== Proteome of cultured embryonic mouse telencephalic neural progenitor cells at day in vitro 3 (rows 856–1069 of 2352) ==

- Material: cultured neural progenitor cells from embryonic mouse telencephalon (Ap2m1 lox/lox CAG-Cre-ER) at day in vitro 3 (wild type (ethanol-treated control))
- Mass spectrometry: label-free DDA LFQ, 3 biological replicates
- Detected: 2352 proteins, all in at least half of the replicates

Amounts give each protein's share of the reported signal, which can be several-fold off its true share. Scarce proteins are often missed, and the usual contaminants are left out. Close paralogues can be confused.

Cytosolic non-specific dipeptidase (Cndp2): 0.015%; Arginine and glutamate-rich protein 1 (Arglu1): 0.015%; Cullin-1 (Cul1): 0.015%; V-type proton ATPase subunit E 1 (Atp6v1e1): 0.015%; RNA-binding protein 39 (Rbm39): 0.015%; NEDD8-activating enzyme E1 regulatory subunit (Nae1): 0.015%; Polyadenylate-binding protein 2 (Pabpn1): 0.015%; Ras-related protein Rab-11B (Rab11b/Rab11a): 0.015%; Gephyrin (Gphn): 0.015%; Inosine triphosphate pyrophosphatase (Itpa): 0.015%; Fermitin family homolog 2 (Fermt2): 0.015%; Peptidyl-prolyl cis-trans isomerase NIMA-interacting 1 (Pin1): 0.015%; Sacsin (Sacs): 0.015%; Importin subunit alpha-4 (Kpna3): 0.015%; Spliceosome associated factor 3, U4/U6 recycling protein (Sart3): 0.015%; Leucine-rich repeat-containing protein 47 (Lrrc47): 0.015%; Cell division cycle and apoptosis regulator protein 1 (Ccar1): 0.015%; FACT complex subunit SSRP1 (Ssrp1): 0.015%; Ubiquitin-conjugating enzyme E2 K (Ube2k): 0.015%; Barrier-to-autointegration factor (Banf1): 0.015%; Protein NDRG2 (Ndrg2): 0.015%; Splicing factor U2AF 35 kDa subunit (U2af1): 0.014%; Gamma-adducin (Add3): 0.014%; ATP-dependent RNA helicase DDX19A (Ddx19a): 0.014%; Elongator complex protein 1 (Elp1): 0.014%; Cysteine--tRNA ligase, cytoplasmic (Cars1): 0.014%; Eukaryotic translation initiation factor 6 (Eif6): 0.014%; RNA-binding protein Musashi homolog 2 (Msi2): 0.014%.
Protein RUFY3 (Rufy3): 0.014%; Ezrin (Ezr): 0.014%; Adenylate kinase 2, mitochondrial (Ak2): 0.014%; Dynein light chain Tctex-type 1 (Dynlt1): 0.014%; EF-hand domain-containing protein D2 (Efhd2): 0.014%; Importin subunit alpha-1 (Kpna2): 0.014%; ATP-binding cassette sub-family F member 2 (Abcf2): 0.014%; WD repeat-containing protein 82 (Wdr82): 0.014%; ELAV-like protein 3 (Elavl3): 0.014%; Nucleolar protein 56 (Nop56): 0.014%; Electron transfer flavoprotein subunit alpha, mitochondrial (Etfa): 0.014%; Lamina-associated polypeptide 2, isoforms alpha/zeta (Tmpo): 0.014%; Glycylpeptide N-tetradecanoyltransferase 1 (Nmt1): 0.014%; Basement membrane-specific heparan sulfate proteoglycan core protein (Hspg2): 0.014%; ATP-dependent RNA helicase DDX42 (Ddx42): 0.014%; Nucleolysin TIAR (Tial1): 0.014%; Nuclear pore complex protein Nup93 (Nup93): 0.014%; Phosphatidylinositol transfer protein alpha isoform (Pitpna): 0.014%; RNA cytosine C(5)-methyltransferase NSUN2 (Nsun2): 0.014%; DBIRD complex subunit ZNF326 (Znf326): 0.014%; Small ubiquitin-related modifier 1 (Sumo1): 0.014%; Transportin-3 (Tnpo3): 0.014%; Huntingtin-interacting protein K (Hypk): 0.014%; Glutathione S-transferase omega-1 (Gsto1): 0.014%; Inositol monophosphatase 1 (Impa1): 0.014%; Drebrin-like protein (Dbnl): 0.014%; Histone acetyltransferase type B catalytic subunit (Hat1): 0.014%; Proline-, glutamic acid- and leucine-rich protein 1 (Pelp1): 0.013%.
Protein phosphatase 1 regulatory subunit 14B (Ppp1r14b): 0.013%; Fragile X messenger ribonucleoprotein 1 (Fmr1): 0.013%; Large ribosomal subunit protein eL38 (Rpl38): 0.013%; Protein phosphatase 3 catalytic subunit alpha (Ppp3ca): 0.013%; Phosphatidylinositol-binding clathrin assembly protein (Picalm): 0.013%; Microtubule-associated protein RP/EB family member 2 (Mapre2): 0.013%; Catenin delta-1 (Ctnnd1): 0.013%; AP-1 complex subunit beta-1 (Ap1b1): 0.013%; Signal transducer and activator of transcription 3 (Stat3): 0.013%; Small COPII coat GTPase SAR1A (Sar1a): 0.013%; TIP41-like protein (Tiprl): 0.013%; Peptidyl-prolyl cis-trans isomerase FKBP10 (Fkbp10): 0.013%; COP9 signalosome complex subunit 6 (Cops6): 0.013%; CYFIP-related Rac1 interactor B (Cyrib): 0.013%; CCR4-NOT transcription complex subunit 1 (Cnot1): 0.013%; U2 snRNP-associated SURP motif-containing protein (U2surp): 0.013%; SLIT-ROBO Rho GTPase-activating protein 2 (Srgap2): 0.013%; Protein phosphatase methylesterase 1 (Ppme1): 0.013%; Cullin-associated NEDD8-dissociated protein 2 (Cand2): 0.013%; UDP-glucose:glycoprotein glucosyltransferase 1 (Uggt1): 0.013%; Nuclear inhibitor of protein phosphatase 1 (Ppp1r8): 0.013%; Cell division cycle protein 23 homolog (Cdc23): 0.013%; Actin-related protein 2/3 complex subunit 3 (Arpc3): 0.013%; Transcription elongation factor SPT5 (Supt5h): 0.013%; RNA-binding protein EWS (Ewsr1): 0.013%; Proteasome activator complex subunit 2 (Psme2): 0.013%; Ran-binding protein 3 (Ranbp3): 0.013%; WD repeat-containing protein 18 (Wdr18): 0.013%.
Proteasome adapter and scaffold protein ECM29 (Ecpas): 0.013%; Synaptic vesicle membrane protein VAT-1 homolog (Vat1): 0.013%; Alpha-aminoadipic semialdehyde dehydrogenase (Aldh7a1): 0.013%; Tumor protein D54 (Tpd52l2): 0.013%; Pre-mRNA-splicing factor SPF27 (Bcas2): 0.013%; Myc box-dependent-interacting protein 1 (Bin1): 0.013%; Programmed cell death 6-interacting protein (Pdcd6ip): 0.013%; Synaptic vesicle membrane protein VAT-1 homolog-like (Vat1l): 0.012%; D-dopachrome decarboxylase (Ddt): 0.012%; TSC22 domain family protein 1 (Tsc22d1): 0.012%; SH3 domain-binding glutamic acid-rich-like protein 3 (Sh3bgrl3): 0.012%; Four and a half LIM domains protein 3 (Fhl3): 0.012%; Protein PBDC1 (Pbdc1): 0.012%; Endophilin-A2 (Sh3gl1): 0.012%; Pinin (Pnn): 0.012%; Dynamin-2 (Dnm2): 0.012%; U1 small nuclear ribonucleoprotein A (Snrpa): 0.012%; Fibulin-2 (Fbln2): 0.012%; m7GpppX diphosphatase (Dcps): 0.012%; Histone-arginine methyltransferase CARM1 (Carm1): 0.012%; Peroxisomal biogenesis factor 19 (Pex19): 0.012%; UTP--glucose-1-phosphate uridylyltransferase (Ugp2): 0.012%; Serine/arginine-rich splicing factor 10 (Srsf10): 0.012%; (E3-independent) E2 ubiquitin-conjugating enzyme UBE2O (Ube2o): 0.012%; V-type proton ATPase subunit G 1 (Atp6v1g1): 0.012%; Peptidyl-prolyl cis-trans isomerase B (Ppib): 0.012%; C-terminal-binding protein 2 (Ctbp2): 0.012%; Echinoderm microtubule-associated protein-like 4 (Eml4): 0.012%.
Prefoldin subunit 3 (Vbp1): 0.012%; 3'(2'),5'-bisphosphate nucleotidase 1 (Bpnt1): 0.012%; Thioredoxin domain-containing protein 17 (Txndc17): 0.012%; Serine/threonine-protein phosphatase 2A activator (Ptpa): 0.012%; CUGBP Elav-like family member 1 (Celf1): 0.012%; CXXC motif containing zinc binding protein (Czib): 0.012%; V-type proton ATPase subunit H (Atp6v1h): 0.012%; Mesencephalic astrocyte-derived neurotrophic factor (Manf): 0.012%; Apoptosis regulator BAX (Bax): 0.012%; Cytosol aminopeptidase (Lap3): 0.012%; Costars family protein ABRACL (Abracl): 0.012%; Alpha-2-macroglobulin receptor-associated protein (Lrpap1): 0.012%; Tyrosine-protein phosphatase non-receptor type 11 (Ptpn11): 0.012%; Protein PRRC2A (Prrc2a): 0.012%; EPM2A-interacting protein 1 (Epm2aip1): 0.012%; Activated RNA polymerase II transcriptional coactivator p15 (Sub1): 0.012%; Signal recognition particle subunit SRP68 (Srp68): 0.012%; Crooked neck-like protein 1 (Crnkl1): 0.012%; Protein FAM98B (Fam98b): 0.012%; Tripartite motif-containing protein 2 (Trim2): 0.012%; Cytoplasmic dynein 1 light intermediate chain 2 (Dync1li2): 0.012%; Sorting nexin-3 (Snx3): 0.012%; Protein lin-7 homolog C (Lin7c): 0.011%; Lactoylglutathione lyase (Glo1): 0.011%; High mobility group nucleosome-binding domain-containing protein 5 (Hmgn5): 0.011%; GDP-mannose 4,6 dehydratase (Gmds): 0.011%; Sorcin (Sri): 0.011%; Golgi resident protein GCP60 (Acbd3): 0.011%.
Prefoldin subunit 5 (Pfdn5): 0.011%; Uridine 5'-monophosphate synthase (Umps): 0.011%; Rabankyrin-5 (Ankfy1): 0.011%; Cell division cycle protein 16 homolog (Cdc16): 0.011%; THUMP domain-containing protein 1 (Thumpd1): 0.011%; Cullin-2 (Cul2): 0.011%; Dynein light chain roadblock-type 1 (Dynlrb1): 0.011%; Methionine aminopeptidase 1 (Metap1): 0.011%; Glucosidase 2 subunit beta (Prkcsh): 0.011%; Importin subunit alpha-3 (Kpna4): 0.011%; Crk-like protein (Crkl): 0.011%; 5'-3' exoribonuclease 2 (Xrn2): 0.011%; Aminopeptidase B (Rnpep): 0.011%; Protein SON (Son): 0.011%; Protein phosphatase 1 regulatory subunit 7 (Ppp1r7): 0.011%; Long-chain specific acyl-CoA dehydrogenase, mitochondrial (Acadl): 0.011%; Protein LZIC (Lzic): 0.011%; DnaJ homolog subfamily C member 8 (Dnajc8): 0.011%; CLIP-associating protein 2 (Clasp2): 0.011%; AP-1 complex subunit mu-1 (Ap1m1): 0.011%; BolA-like protein 2 (Bola2): 0.011%; Mitogen-activated protein kinase 3 (Mapk3): 0.011%; Glia maturation factor beta (Gmfb): 0.011%; Zinc finger RNA-binding protein (Zfr): 0.011%; SEC23-interacting protein (Sec23ip): 0.011%; Methylosome protein WDR77 (Wdr77): 0.011%; U6 snRNA-associated Sm-like protein LSm2 (Lsm2): 0.011%; YTH domain-containing family protein 2 (Ythdf2): 0.011%.
Thioredoxin domain-containing protein 12 (Txndc12): 0.011%; Pyridoxal-dependent decarboxylase domain-containing protein 1 (Pdxdc1): 0.011%; N-alpha-acetyltransferase 10 (Naa10): 0.011%; Tubulin beta-4A chain (Tubb4a): 0.011%; Protein SGT1 homolog (Sugt1): 0.011%; Developmentally-regulated GTP-binding protein 2 (Drg2): 0.011%; A-kinase anchor protein 8 (Akap8): 0.011%; Eukaryotic translation initiation factor 2A (Eif2a): 0.011%; Microtubule-associated protein 1A (Map1a): 0.011%; Histone deacetylase 1 (Hdac1): 0.011%; DNA mismatch repair protein Msh2 (Msh2): 0.011%; Endothelial differentiation-related factor 1 (Edf1): 0.011%; E3 ubiquitin-protein ligase UBR4 (Ubr4): 0.011%; Serine/threonine-protein phosphatase 6 regulatory subunit 3 (Ppp6r3): 0.011%; Branched-chain-amino-acid aminotransferase, cytosolic (Bcat1): 0.011%; Serine/arginine-rich splicing factor 5 (Srsf5): 0.01%; Replication protein A 70 kDa DNA-binding subunit (Rpa1): 0.01%; Beta-catenin-like protein 1 (Ctnnbl1): 0.01%; Bis(5'-nucleosyl)-tetraphosphatase [asymmetrical] (Nudt2): 0.01%; Four and a half LIM domains protein 1 (Fhl1): 0.01%; Septin-6 (Septin6): 0.01%; Unconventional myosin-VI (Myo6): 0.01%; U4/U6 small nuclear ribonucleoprotein Prp4 (Prpf4): 0.01%; Histone H1.4 (H1-4): 0.01%; DNA ligase 1 (Lig1): 0.01%; Protein argonaute-2 (Ago2): 0.01%; E3 ubiquitin-protein ligase BRE1A (Rnf20): 0.01%; Unconventional myosin-Ib (Myo1b): 0.01%.
Methylthioribose-1-phosphate isomerase (Mri1): 0.01%; Protein NDRG3 (Ndrg3): 0.01%; Plastin-3 (Pls3): 0.01%; Protein S100-A10 (S100a10): 0.01%; Phosphoacetylglucosamine mutase (Pgm3): 0.01%; Ubiquitin carboxyl-terminal hydrolase 4 (Usp4): 0.01%; Importin-4 (Ipo4): 0.01%; Ras suppressor protein 1 (Rsu1): 0.01%; Insulin-like growth factor-binding protein 5 (Igfbp5): 0.01%; AP-2 complex subunit sigma (Ap2s1): 0.01%; ATP synthase F(1) complex subunit gamma, mitochondrial (Atp5f1c): 0.01%; Phosphatidylinositol transfer protein beta isoform (Pitpnb): 0.01%; Protein-L-isoaspartate(D-aspartate) O-methyltransferase (Pcmt1): 0.01%; Synaptobrevin homolog YKT6 (Ykt6): 0.01%; Peripheral plasma membrane protein CASK (Cask): 0.01%; UBX domain-containing protein 1 (Ubxn1): 0.01%; cAMP-regulated phosphoprotein 19 (Arpp19): 0.0099%; U2 small nuclear ribonucleoprotein A' (Snrpa1): 0.0099%.